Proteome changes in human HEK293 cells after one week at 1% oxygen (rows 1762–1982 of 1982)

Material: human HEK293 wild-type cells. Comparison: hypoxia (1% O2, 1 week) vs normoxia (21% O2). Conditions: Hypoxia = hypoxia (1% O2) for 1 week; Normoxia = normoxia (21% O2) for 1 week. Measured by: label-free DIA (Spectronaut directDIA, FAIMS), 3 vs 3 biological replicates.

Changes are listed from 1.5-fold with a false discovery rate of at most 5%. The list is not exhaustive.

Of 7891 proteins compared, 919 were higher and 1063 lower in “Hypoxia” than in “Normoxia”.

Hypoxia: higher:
- SIDT2, SID1 transmembrane family member 2 | 1.5-fold, 3/3 agree
- NLRX1, NLR family member X1 | 1.5-fold, 3/3 agree
- NFKBIB, NF-kappa-B inhibitor beta | 1.5-fold, 3/3 agree
- CEPT1, Choline/ethanolaminephosphotransferase 1 | 1.5-fold, 3/3 agree
- DNAJA2, DnaJ homolog subfamily A member 2 | 1.5-fold, 3/3 agree
- FBL, rRNA 2'-O-methyltransferase fibrillarin | 1.5-fold, 3/3 agree
- SNAP47, Synaptosomal-associated protein 47 | 1.5-fold, 3/3 agree
- STING1, Stimulator of interferon genes protein | 1.5-fold, 3/3 agree
- IFI30, Gamma-interferon-inducible lysosomal thiol reductase | 1.5-fold, 3/3 agree
- UBE2S, Ubiquitin-conjugating enzyme E2 S | 1.5-fold, 3/3 agree
- TRIM44, Tripartite motif-containing protein 44 | 1.5-fold, 3/3 agree
- RPA2, Replication protein A 32 kDa subunit | 1.5-fold, 3/3 agree
- BOLA2, BolA-like protein 2 | 1.5-fold, 3/3 agree
- CCDC71L, Coiled-coil domain-containing protein 71L | 1.5-fold, 3/3 agree
- YJU2B, Probable splicing factor YJU2B | 1.5-fold, 3/3 agree
- NR1H2, Oxysterols receptor LXR-beta | 1.5-fold, 3/3 agree
- FNBP4, Formin-binding protein 4 | 1.5-fold, 3/3 agree
- TGFB1I1, Transforming growth factor beta-1-induced transcript 1 protein | 1.5-fold, 3/3 agree
- ENGASE, Cytosolic endo-beta-N-acetylglucosaminidase | 1.5-fold, 2/2 agree
- PHB1, Prohibitin 1 | 1.5-fold, 3/3 agree
- ALKBH2, DNA oxidative demethylase ALKBH2 | 1.5-fold, 3/3 agree
- ATAT1, Alpha-tubulin N-acetyltransferase 1 | 1.5-fold, 3/3 agree
- CARS1, Cysteine--tRNA ligase, cytoplasmic | 1.5-fold, 3/3 agree
- CBX5, Chromobox protein homolog 5 | 1.5-fold, 3/3 agree
- LIMA1, LIM domain and actin-binding protein 1 | 1.5-fold, 3/3 agree
- CMBL, Carboxymethylenebutenolidase homolog | 1.5-fold, 3/3 agree
- TES, Testin | 1.5-fold, 3/3 agree
- ACP1, Low molecular weight phosphotyrosine protein phosphatase | 1.5-fold, 3/3 agree
- HMOX2, Heme oxygenase 2 | 1.5-fold, 3/3 agree
- PPT2, Lysosomal thioesterase PPT2 | 1.5-fold, 3/3 agree
- HINT2, Adenosine 5'-monophosphoramidase HINT2 | 1.5-fold, 3/3 agree
- RBM33, RNA-binding protein 33 | 1.5-fold, 3/3 agree
- RRN3, RNA polymerase I-specific transcription initiation factor RRN3 | 1.5-fold, 3/3 agree
- LSR, Lipolysis-stimulated lipoprotein receptor | 1.5-fold, 3/3 agree
- AGO2, Protein argonaute-2 | 1.5-fold, 3/3 agree
- CCNYL1, Cyclin-Y-like protein 1 | 1.5-fold, 3/3 agree
- METTL1, tRNA (guanine-N(7)-)-methyltransferase | 1.5-fold, 3/3 agree
- IDH3A, Isocitrate dehydrogenase [NAD] subunit alpha, mitochondrial | 1.5-fold, 3/3 agree
- PDHX, Pyruvate dehydrogenase protein X component, mitochondrial | 1.5-fold, 3/3 agree
- DNAJB6, DnaJ homolog subfamily B member 6 | 1.5-fold, 3/3 agree
- YBEY, Endoribonuclease YbeY | 1.5-fold, 3/3 agree
- GAR1, H/ACA ribonucleoprotein complex subunit 1 | 1.5-fold, 3/3 agree
- RPA1, Replication protein A 70 kDa DNA-binding subunit | 1.5-fold, 3/3 agree
- MITF, Microphthalmia-associated transcription factor | 1.5-fold, 3/3 agree
- COX19, Cytochrome c oxidase assembly protein COX19 | 1.5-fold, 3/3 agree
- GBA1, Lysosomal acid glucosylceramidase | 1.5-fold, 3/3 agree
- DNAJB4, DnaJ homolog subfamily B member 4 | 1.5-fold, 3/3 agree
- RAB32, Ras-related protein Rab-32 | 1.5-fold, 3/3 agree
- GRPEL1, GrpE protein homolog 1, mitochondrial | 1.5-fold, 3/3 agree
- LPCAT3, Lysophospholipid acyltransferase 5 | 1.5-fold, 3/3 agree
- ADPRS, ADP-ribosylhydrolase ARH3 | 1.5-fold, 3/3 agree
- ZNF48, Zinc finger protein 48 | 1.5-fold, 3/3 agree
- PRC1, Protein regulator of cytokinesis 1 | 1.5-fold, 3/3 agree
- CASC3, Protein CASC3 | 1.5-fold, 3/3 agree
- ACTA1, Actin, alpha skeletal muscle | 1.5-fold, 2/2 agree
- PEF1, Peflin | 1.5-fold, 3/3 agree
- RRAGA, Ras-related GTP-binding protein A | 1.5-fold, 3/3 agree
- ACAD8, Isobutyryl-CoA dehydrogenase, mitochondrial | 1.5-fold, 3/3 agree
- DROSHA, Ribonuclease 3 | 1.5-fold, 3/3 agree
- TRMT10C, tRNA methyltransferase 10 homolog C | 1.5-fold, 3/3 agree
- SLC35B1, Solute carrier family 35 member B1 | 1.5-fold, 3/3 agree
- CD55, Complement decay-accelerating factor | 1.5-fold, 3/3 agree
- CANX, Calnexin | 1.5-fold, 3/3 agree
- DRAP1, Dr1-associated corepressor | 1.5-fold, 3/3 agree
- ARL6IP1, ADP-ribosylation factor-like protein 6-interacting protein 1 | 1.5-fold, 3/3 agree
- SYNE3, Nesprin-3 | 1.5-fold, 3/3 agree
- DIABLO, Diablo IAP-binding mitochondrial protein | 1.5-fold, 3/3 agree
- TRAP1, Heat shock protein 75 kDa, mitochondrial | 1.5-fold, 3/3 agree
- IQCB1, IQ calmodulin-binding motif-containing protein 1 | 1.5-fold, 3/3 agree
- PCIF1, mRNA (2'-O-methyladenosine-N(6)-)-methyltransferase | 1.5-fold, 3/3 agree
- UBFD1, Ubiquitin domain-containing protein UBFD1 | 1.5-fold, 3/3 agree
- CSPG4, Chondroitin sulfate proteoglycan 4 | 1.5-fold, 3/3 agree
- MTO1, 5-taurinomethyluridine-[tRNA] synthase subunit MTO1, mitochondrial | 1.5-fold, 3/3 agree
- ARL8A, ADP-ribosylation factor-like protein 8A | 1.5-fold, 3/3 agree
- GARS1, Glycine--tRNA ligase | 1.5-fold, 3/3 agree
- DHCR24, Delta(24)-sterol reductase | 1.5-fold, 3/3 agree
- SDR39U1, Epimerase family protein SDR39U1 | 1.5-fold, 3/3 agree
- CMSS1, Protein CMSS1 | 1.5-fold, 3/3 agree
- TTLL12, Tubulin--tyrosine ligase-like protein 12 | 1.5-fold, 3/3 agree
- FKBP5, Peptidyl-prolyl cis-trans isomerase FKBP5 | 1.5-fold, 3/3 agree
- SRRT, Serrate RNA effector molecule homolog | 1.5-fold, 3/3 agree
- CHCHD3, MICOS complex subunit MIC19 | 1.5-fold, 3/3 agree
- PGAM5, Serine/threonine-protein phosphatase PGAM5, mitochondrial | 1.5-fold, 3/3 agree
- FDXR, NADPH:adrenodoxin oxidoreductase, mitochondrial | 1.5-fold, 3/3 agree
- ABCB10, ATP-binding cassette sub-family B member 10, mitochondrial | 1.5-fold, 3/3 agree
- PRPF39, Pre-mRNA-processing factor 39 | 1.5-fold, 3/3 agree
- KDM5C, Lysine-specific demethylase 5C | 1.5-fold, 3/3 agree
- NUDC, Nuclear migration protein nudC | 1.5-fold, 3/3 agree
- TRIP10, Cdc42-interacting protein 4 | 1.5-fold, 3/3 agree
- PHGDH, D-3-phosphoglycerate dehydrogenase | 1.5-fold, 3/3 agree
- DCAKD, Dephospho-CoA kinase domain-containing protein | 1.5-fold, 3/3 agree
- IDH3B, Isocitrate dehydrogenase [NAD] subunit beta, mitochondrial | 1.5-fold, 3/3 agree
- CPPED1, Serine/threonine-protein phosphatase CPPED1 | 1.5-fold, 3/3 agree
- MEST, Mesoderm-specific transcript homolog protein | 1.5-fold, 3/3 agree
- ZPR1, Zinc finger protein ZPR1 | 1.5-fold, 3/3 agree
- MAPT, Microtubule-associated protein tau | 1.5-fold, 3/3 agree
- STT3A, Dolichyl-diphosphooligosaccharide--protein glycosyltransferase subunit STT3A | 1.5-fold, 3/3 agree
- LRIF1, Ligand-dependent nuclear receptor-interacting factor 1 | 1.5-fold, 3/3 agree
- STT3B, Dolichyl-diphosphooligosaccharide--protein glycosyltransferase subunit STT3B | 1.5-fold, 3/3 agree
- INPP5K, Inositol polyphosphate 5-phosphatase K | 1.5-fold, 3/3 agree
- SERPINB1, Leukocyte elastase inhibitor | 1.5-fold, 3/3 agree
- POLD3, DNA polymerase delta subunit 3 | 1.5-fold, 3/3 agree
- UQCRC1, Cytochrome b-c1 complex subunit 1, mitochondrial | 1.5-fold, 3/3 agree
- IDH3G, Isocitrate dehydrogenase [NAD] subunit gamma, mitochondrial | 1.5-fold, 3/3 agree
- SPINT2, Kunitz-type protease inhibitor 2 | 1.5-fold, 3/3 agree
- PACSIN2, Protein kinase C and casein kinase substrate in neurons protein 2 | 1.5-fold, 3/3 agree
- FIG4, Polyphosphoinositide phosphatase | 1.5-fold, 3/3 agree

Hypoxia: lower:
- L3MBTL4, Lethal(3)malignant brain tumor-like protein 4 | 1.6-fold, 2/2 agree
- KAT6B, Histone acetyltransferase KAT6B | 1.6-fold, 3/3 agree
- RPL26L1, Ribosomal protein uL24-like | 1.6-fold, 3/3 agree
- IL13RA1, Interleukin-13 receptor subunit alpha-1 | 1.6-fold, 2/2 agree
- DUS1L, tRNA-dihydrouridine(16/17) synthase [NAD(P)(+)]-like | 1.6-fold, 3/3 agree
- SRPRA, Signal recognition particle receptor subunit alpha | 1.6-fold, 3/3 agree
- LSS, Lanosterol synthase | 1.6-fold, 3/3 agree
- RTN1, Reticulon-1 | 1.5-fold, 3/3 agree
- ZC2HC1A, Zinc finger C2HC domain-containing protein 1A | 1.5-fold, 3/3 agree
- PRKCZ, Protein kinase C zeta type | 1.5-fold, 3/3 agree
- MBTPS1, Membrane-bound transcription factor site-1 protease | 1.5-fold, 3/3 agree
- HEATR5B, HEAT repeat-containing protein 5B | 1.5-fold, 3/3 agree
- ATOX1, Copper transport protein ATOX1 | 1.5-fold, 3/3 agree
- CRTAP, Cartilage-associated protein | 1.5-fold, 3/3 agree
- CAP2, Adenylyl cyclase-associated protein 2 | 1.5-fold, 3/3 agree
- COG8, Conserved oligomeric Golgi complex subunit 8 | 1.5-fold, 3/3 agree
- AKAP9, A-kinase anchor protein 9 | 1.5-fold, 3/3 agree
- UBQLN1, Ubiquilin-1 | 1.5-fold, 3/3 agree
- FHIP2B, FHF complex subunit HOOK-interacting protein 2B | 1.5-fold, 3/3 agree
- CUL4A, Cullin-4A | 1.5-fold, 3/3 agree
- ZDHHC20, Palmitoyltransferase ZDHHC20 | 1.5-fold, 3/3 agree
- PCNA, Proliferating cell nuclear antigen | 1.5-fold, 3/3 agree
- EPHA3, Ephrin type-A receptor 3 | 1.5-fold, 3/3 agree
- TMOD1, Tropomodulin-1 | 1.5-fold, 3/3 agree
- DCLK1, Serine/threonine-protein kinase DCLK1 | 1.5-fold, 3/3 agree
- AMACR, Alpha-methylacyl-CoA racemase | 1.5-fold, 3/3 agree
- BPNT2, Golgi-resident adenosine 3',5'-bisphosphate 3'-phosphatase | 1.5-fold, 3/3 agree
- FAM234A, Protein FAM234A | 1.5-fold, 3/3 agree
- CDK4, Cyclin-dependent kinase 4 | 1.5-fold, 3/3 agree
- TMX4, Thioredoxin-related transmembrane protein 4 | 1.5-fold, 3/3 agree
- AP5Z1, AP-5 complex subunit zeta-1 | 1.5-fold, 3/3 agree
- MINDY2, Ubiquitin carboxyl-terminal hydrolase MINDY-2 | 1.5-fold, 3/3 agree
- RHBDD2, Rhomboid domain-containing protein 2 | 1.5-fold, 3/3 agree
- WIPF2, WAS/WASL-interacting protein family member 2 | 1.5-fold, 3/3 agree
- UBE2Q2, Ubiquitin-conjugating enzyme E2 Q2 | 1.5-fold, 3/3 agree
- C5orf24, UPF0461 protein C5orf24 | 1.5-fold, 3/3 agree
- IRF2BPL, Probable E3 ubiquitin-protein ligase IRF2BPL | 1.5-fold, 3/3 agree
- SGCE, Epsilon-sarcoglycan | 1.5-fold, 3/3 agree
- ANAPC16, Anaphase-promoting complex subunit 16 | 1.5-fold, 3/3 agree
- ANK3, Ankyrin-3 | 1.5-fold, 3/3 agree
- HAUS1, HAUS augmin-like complex subunit 1 | 1.5-fold, 3/3 agree
- RABGAP1, Rab GTPase-activating protein 1 | 1.5-fold, 3/3 agree
- NCOR1, Nuclear receptor corepressor 1 | 1.5-fold, 3/3 agree
- ITSN1, Intersectin-1 | 1.5-fold, 3/3 agree
- EMSY, BRCA2-interacting transcriptional repressor EMSY | 1.5-fold, 3/3 agree
- HPS4, BLOC-3 complex member HPS4 | 1.5-fold, 2/2 agree
- TASOR, Protein TASOR | 1.5-fold, 3/3 agree
- GIGYF2, GRB10-interacting GYF protein 2 | 1.5-fold, 3/3 agree
- LAMA3, Laminin subunit alpha-3 | 1.5-fold, 3/3 agree
- BRIP1, Fanconi anemia group J protein | 1.5-fold, 3/3 agree
- B4GALT4, Beta-1,4-galactosyltransferase 4 | 1.5-fold, 2/2 agree
- PPID, Peptidyl-prolyl cis-trans isomerase D | 1.5-fold, 3/3 agree
- COA5, Cytochrome c oxidase assembly factor 5 | 1.5-fold, 3/3 agree
- IL6ST, Interleukin-6 receptor subunit beta | 1.5-fold, 3/3 agree
- GPN3, GPN-loop GTPase 3 | 1.5-fold, 3/3 agree
- CFAP410, Cilia- and flagella-associated protein 410 | 1.5-fold, 3/3 agree
- DNAJC21, DnaJ homolog subfamily C member 21 | 1.5-fold, 3/3 agree
- SPTLC2, Serine palmitoyltransferase 2 | 1.5-fold, 3/3 agree
- RBPMS2, RNA-binding protein with multiple splicing 2 | 1.5-fold, 3/3 agree
- INTS11, Integrator complex subunit 11 | 1.5-fold, 3/3 agree
- CEP76, Centrosomal protein of 76 kDa | 1.5-fold, 3/3 agree
- ALG13, UDP-N-acetylglucosamine transferase subunit ALG13 | 1.5-fold, 3/3 agree
- ARL1, ADP-ribosylation factor-like protein 1 | 1.5-fold, 3/3 agree
- TCF7L2, Transcription factor 7-like 2 | 1.5-fold, 3/3 agree
- PFDN5, Prefoldin subunit 5 | 1.5-fold, 3/3 agree
- EIF1, Eukaryotic translation initiation factor 1 | 1.5-fold, 3/3 agree
- PLXNB2, Plexin-B2 | 1.5-fold, 3/3 agree
- ARFGEF3, Brefeldin A-inhibited guanine nucleotide-exchange protein 3 | 1.5-fold, 3/3 agree
- TRMT112, Multifunctional methyltransferase subunit TRM112-like protein | 1.5-fold, 3/3 agree
- HOOK1, Protein Hook homolog 1 | 1.5-fold, 3/3 agree
- BCL7C, B-cell CLL/lymphoma 7 protein family member C | 1.5-fold, 3/3 agree
- HECTD3, E3 ubiquitin-protein ligase HECTD3 | 1.5-fold, 3/3 agree
- FARP1, FERM, ARHGEF and pleckstrin domain-containing protein 1 | 1.5-fold, 3/3 agree
- FBXO17, F-box only protein 17 | 1.5-fold, 3/3 agree
- THADA, tRNA (32-2'-O)-methyltransferase regulator THADA | 1.5-fold, 3/3 agree
- JPT2, Jupiter microtubule associated homolog 2 | 1.5-fold, 3/3 agree
- ITGA5, Integrin alpha-5 | 1.5-fold, 3/3 agree
- PAX6, Paired box protein Pax-6 | 1.5-fold, 3/3 agree
- STAM2, Signal transducing adapter molecule 2 | 1.5-fold, 3/3 agree
- ADD2, Beta-adducin | 1.5-fold, 3/3 agree
- ALCAM, CD166 antigen | 1.5-fold, 3/3 agree
- ATP9A, Probable phospholipid-transporting ATPase IIA | 1.5-fold, 3/3 agree
- TRIP11, Thyroid receptor-interacting protein 11 | 1.5-fold, 3/3 agree
- CDKN2C, Cyclin-dependent kinase 4 inhibitor C | 1.5-fold, 2/2 agree
- NQO2, Ribosyldihydronicotinamide dehydrogenase [quinone] | 1.5-fold, 3/3 agree
- IFIT5, Interferon-induced protein with tetratricopeptide repeats 5 | 1.5-fold, 3/3 agree
- TBC1D1, TBC1 domain family member 1 | 1.5-fold, 3/3 agree
- JMJD1C, Probable JmjC domain-containing histone demethylation protein 2C | 1.5-fold, 3/3 agree
- MRPL43, Large ribosomal subunit protein mL43 | 1.5-fold, 3/3 agree
- RLIM, E3 ubiquitin-protein ligase RLIM | 1.5-fold, 3/3 agree
- ZNF280D, Zinc finger protein 280D | 1.5-fold, 2/2 agree
- WDR41, WD repeat-containing protein 41 | 1.5-fold, 3/3 agree
- AREL1, Apoptosis-resistant E3 ubiquitin protein ligase 1 | 1.5-fold, 3/3 agree
- KDM6A, Lysine-specific demethylase 6A | 1.5-fold, 3/3 agree
- ARFGAP3, ADP-ribosylation factor GTPase-activating protein 3 | 1.5-fold, 3/3 agree
- PDE10A, cAMP and cAMP-inhibited cGMP 3',5'-cyclic phosphodiesterase 10A | 1.5-fold, 2/2 agree
- MXRA7, Matrix-remodeling-associated protein 7 | 1.5-fold, 3/3 agree
- ZZEF1, Zinc finger ZZ-type and EF-hand domain-containing protein 1 | 1.5-fold, 3/3 agree
- APP, Amyloid-beta precursor protein | 1.5-fold, 3/3 agree
- RBFOX2, RNA binding protein fox-1 homolog 2 | 1.5-fold, 3/3 agree
- ABR, Active breakpoint cluster region-related protein | 1.5-fold, 3/3 agree
- MLH1, DNA mismatch repair protein Mlh1 | 1.5-fold, 3/3 agree
- COG7, Conserved oligomeric Golgi complex subunit 7 | 1.5-fold, 3/3 agree
- NEK3, Serine/threonine-protein kinase Nek3 | 1.5-fold, 3/3 agree
- LRSAM1, E3 ubiquitin-protein ligase LRSAM1 | 1.5-fold, 3/3 agree
- CACNA2D1, Voltage-dependent calcium channel subunit alpha-2/delta-1 | 1.5-fold, 3/3 agree
- TTC13, Tetratricopeptide repeat protein 13 | 1.5-fold, 3/3 agree
- PLEKHA7, Pleckstrin homology domain-containing family A member 7 | 1.5-fold, 3/3 agree
- UBE3B, Ubiquitin-protein ligase E3B | 1.5-fold, 3/3 agree
- DAG1, Dystroglycan 1 | 1.5-fold, 3/3 agree
- GIT2, ARF GTPase-activating protein GIT2 | 1.5-fold, 3/3 agree
- NUDT16, U8 snoRNA-decapping enzyme | 1.5-fold, 3/3 agree
- SCYL3, Protein-associating with the carboxyl-terminal domain of ezrin | 1.5-fold, 3/3 agree
- IFIT1, Antiviral innate immune response effector IFIT1 | 1.5-fold, 3/3 agree